**Anthranilate phosphoribosyltransferase (trp-4), Neurospora crassa**

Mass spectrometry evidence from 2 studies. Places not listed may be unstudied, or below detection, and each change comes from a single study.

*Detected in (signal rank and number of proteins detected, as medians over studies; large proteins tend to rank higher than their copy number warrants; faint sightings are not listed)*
* cultured cells [#1400 of 3600 (1 study)]
* conidia [#2100 of 3600 (1 study)]
* mycelium [#2200 of 3600 (1 study)]